Mus musculus Dimethylglycine dehydrogenase, mitochondrial (Dmgdh)

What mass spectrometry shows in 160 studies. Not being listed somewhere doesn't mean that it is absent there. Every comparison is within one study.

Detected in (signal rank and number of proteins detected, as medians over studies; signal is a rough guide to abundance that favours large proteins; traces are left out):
• liver  no. 97 of 4400 (98 studies, middle half 70 to 170)
• hepatocytes  no. 110 of 3600 (6 studies, 70 to 820)
• primary hepatocytes  no. 160 of 4900 (2 studies, 110 to 210)
• kidney  no. 520 of 4800 (28 studies, middle half 350 to 610)
• fetal liver HSPCs  no. 520 of 3800 (1 study)
• kidney tubules  no. 950 of 6100 (2 studies, 870 to 1000)
• kidney cortex  no. 560 of 1700 (2 studies, 330 to 790)
• stomach  no. 1400 of 7700 (1 study)
• blastocyst  no. 1400 of 4300 (4 studies, 1300 to 2100)
• kidney (Mus musculus with Mouse kidney parvovirus)  no. 990 of 2100 (1 study)
• kidney abscess (Mus musculus with Staphylococcus aureus)  no. 1000 of 2100 (1 study)
• abscess interface (Mus musculus with Staphylococcus aureus)  no. 1100 of 2200 (1 study)
• urine  no. 1100 of 2000 (1 study)
• liver sinusoidal endothelial cells  no. 2500 of 6500 (1 study)
• morula  no. 2200 of 4300 (2 studies, 2000 to 2400)
• quadriceps muscle  no. 1900 of 3100 (1 study)
• glomerulus  no. 2500 of 5100 (2 studies, 1400 to 3700)
• subcutaneous adipose tissue  no. 3500 of 8700 (1 study)
• kidney glomerulus  no. 4000 of 8800 (1 study)
• glomeruli  no. 4900 of 9700 (1 study)
• visceral adipose tissue  no. 4700 of 8700 (1 study)
• astrocytes  no. 4300 of 6100 (1 study)

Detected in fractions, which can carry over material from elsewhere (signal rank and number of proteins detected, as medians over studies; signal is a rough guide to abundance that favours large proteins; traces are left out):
• primary hepatocytes, insoluble fraction  no. 23 of 2200 (1 study)
• liver, cytoplasm  no. 47 of 6600 (1 study)
• liver, mitochondria  no. 26 of 1600 (9 studies, middle half 17 to 110)
• primary hepatocytes, culture medium  no. 44 of 2900 (1 study)
• kidney tubular epithelial cells, mitochondria  no. 140 of 1400 (1 study)
• kidney, mitochondria  no. 140 of 1100 (2 studies, 120 to 150)
• hepatocytes, culture medium  no. 160 of 1400 (1 study)
• liver, nuclear extract  no. 340 of 6500 (1 study)
• liver, membranes  no. 260 of 3500 (1 study)
• kidney, extracted fraction  no. 260 of 2300 (1 study)
• liver, nucleus  no. 390 of 2800 (1 study)
• liver, post-nuclear supernatant  no. 600 of 3800 (1 study)
• kidney, nuclear extract  no. 1400 of 7200 (1 study)

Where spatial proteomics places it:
• mitochondrion  liver

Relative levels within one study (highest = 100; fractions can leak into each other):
• liver mitochondria 100, kidney mitochondria 16, heart mitochondria 1, brown adipose tissue mitochondria 1
• heart 100, lung 81, liver 80, skeletal muscle 59, down to spleen 41
• liver 100, kidney 33, brain 9
• kidney 100
• blastocyst 100, morula 43, 8-cell embryo 14
• liver 100, kidney 24, brain 11
• liver 100, kidney 32

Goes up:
• 8-cell embryo vs 4-cell embryo — mouse oocytes and preimplantation embryos — quantified only in 8-cell (n=3)
• blastocyst vs full-grown oocyte — blastocysts from C57BL/6J female x PWK/PhJ male mice, cultured in vitro from 8-cell embryos vs full-grown oocytes of C57BL/6J female mice — quantified only in Blastocyst (n=2)
• FOXO inhibitor vs none, both with L-carnitine under mTOR inhibitor for 5 days — single pre-implantation mouse embryos — 1.9x (n=5)
• 2i + LIF medium vs serum + LIF medium — 46C mouse embryonic stem cells — 8.9x (n=2)
• 4 weeks vs 1 week of age — kidney of C57BL/6J mice — 5.4x (n=10)
• NPLC0393 vs no NPLC0393, both with CCl4 — liver of male C57BL/6 mice — 1.4x (n=3)
• IMT vs vehicle, both on a chow diet — liver tissue of adult male C57BL/6N mice on a chow diet — 1.7x (n=3)
• IMT vs vehicle, both on a high-fat diet — liver tissue of adult male C57BL/6N mice on a high-fat diet — 1.5x (n=3)
• IMT vs vehicle, both on a chow diet — ultrapure mitochondria isolated from liver of adult male C57BL/6N mice on a chow diet — 1.5x (n=3)
• 4 weeks vs 1 week of age — liver of C57BL/6J mice — 1.6x (n=10)
• p62 T352A knock-in vs p62 wild type, both with hepatocyte Atg7 knockout — cytoplasmic fraction of livers from 3-month-old C57BL/6 mice — 2x
• morula vs 8-cell embryo — mouse oocytes and preimplantation embryos — 2.7x (n=3)
• cold (5 °C) vs thermoneutral (30 °C), 3 weeks — subcutaneous white adipose tissue of male C57BL/6J mice — 2.4x (n=5)

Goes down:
• mTOR inhibitor (2 days) vs normal E4.5 — single pre-implantation mouse embryos — 1.7x (n=5)
• mTOR inhibitor (5 days) vs normal E4.5 — single pre-implantation mouse embryos — 1.9x (n=4)
• 24 h of epiblast-like cell induction vs untreated — mouse embryonic stem cells (E14TG2a) differentiated towards epiblast-like cells — 2.8x (n=4)
• 48 h of epiblast-like cell induction vs untreated — mouse embryonic stem cells (E14TG2a) differentiated towards epiblast-like cells — 45x (n=4)
• 72 h of epiblast-like cell induction vs untreated — mouse embryonic stem cells (E14TG2a) differentiated towards epiblast-like cells — 81x (n=4)
• serum/LIF steady state vs 2iL ground state — mouse E14Tg2a embryonic stem cells — quantified only in 2iL ground state (n=3)
• epiblast-like stem cells (72 h) vs 2iL ground state — mouse E14Tg2a embryonic stem cells — quantified only in 2iL ground state (n=3)
• 2iL to serum/LIF for 1 day vs 2iL — mouse E14Tg2a embryonic stem cells — 2.1x (n=3)
• 2iL to serum/LIF for 7 days vs 2iL — mouse E14Tg2a embryonic stem cells — quantified only in 2iL ground state (n=3); this study has 3 more such comparisons
• unilateral ureteral obstruction vs sham operation — kidney of adult mice — 150x (n=5)
• liver-specific Uox knockout vs control — kidney of mice with hepatocyte-specific Uox deletion and control mice — 1.7x (n=6)
• DEN-induced tumor vs saline-treated liver — mitochondria isolated from liver of adult C3H/HeJ mice — 1.7x (n=8)
• DEN-induced tumor vs nontumor tissue of DEN-treated mice — mitochondria isolated from liver of adult C3H/HeJ mice — 2.6x (n=9)
• hepatocyte-specific HyD-LIR-Venus expression (Alb-Cre) vs HyD-LIR flox/flox control without Cre — livers of 5-week-old HyD-LIR flox/flox mice — 1.8x
• CCl4 vs olive oil control — liver of male C57BL/6 mice — 1.8x (n=3)
• MYC-driven hepatocellular carcinoma (MYC on) vs normal liver (MYC off) — liver of LAP-tTA/tetO-MYC mice — 3.8x (n=9)
• hepatocyte Tsc1 knockout vs wild type — livers of adult female mice after 24 h fasting — 1.4x (n=4)
• hepatocyte Tsc1 knockout with RagA GTP vs wild type — livers of adult female mice after 24 h fasting — 2x (n=4)
• advanced NASH (fibrotic) vs normal — liver of mice — 2x (n=8)
• Suox knockout vs wild type — liver of mice — 1.6x (n=5)
• high-fat diet vs regular chow diet, 6 months — liver of Ldlr-deficient mice — 1.7x (n=6)
• hepatocyte-specific Atg7 knockout vs control — cytoplasmic fraction of livers from 3-month-old C57BL/6 mice — 2.8x
• hepatocyte Atg7 knockout with p62 S351A vs control — cytoplasmic fraction of livers from 3-month-old C57BL/6 mice — 2.2x
• fast food-mimicking diet vs low-fat diet, both at 22 °C for 24 weeks — liver of adult male mice — 1.6x (n=6)
• proximal tubule megalin deletion vs Cre-negative control, before cardiac arrest and CPR — 24 h urine collections from adult LRP2(fl/fl);apoE-Cre mice — 3.1x (n=2)

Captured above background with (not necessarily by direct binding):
• BMAL1 pull-down vs IgG, nucleoplasmic fraction at ZT20 — pull-downs from nucleoplasmic fractions of livers of wild-type mice vs pull-downs from pooled nucleoplasmic and nucleolar fractions of livers of wild-type mice — 2x (n=4)

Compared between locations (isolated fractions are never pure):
• abscess interface vs cortex, 10 days post infection — Mus musculus — quantified only in Cortex 10 dpi (n=2)
• kidney vs liver — Mus musculus mitochondria — 5.6x lower (n=5)
• kidney vs brain — Mus musculus — 3.7x higher (n=2)
• kidney vs brain — Mus musculus — 2.2x higher (n=2)
• kidney vs liver, ZT4 — Mus musculus nuclear extract — 5.6x lower (n=3)
• kidney vs liver, ZT7 — Mus musculus nuclear extract — 2.3x lower (n=3)
• kidney vs liver, ZT10 — Mus musculus nuclear extract — 4.6x lower (n=3)
• abscess vs cortex, 10 days post infection — Mus musculus — quantified only in Cortex 10 dpi (n=2)
• liver vs heart — Mus musculus mitochondria — 120x higher (n=5)
• liver vs brain — Mus musculus — 11x higher (n=2)
• pericentric heterochromatin vs whole nuclei, liver — Mus musculus liver — quantified only in liver nuclei (n=3)
• liver vs brain — Mus musculus — 9.3x higher (n=2)

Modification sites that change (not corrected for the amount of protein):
• S35 phosphorylation (Q9DBT9): long-acting glucagon analogue vs vehicle, chow diet — liver of mice — 1.6x lower (n=4)
• S639 phosphorylation (Q9DBT9): long-acting glucagon analogue vs vehicle, chow diet — liver of mice — 2.7x higher (n=4)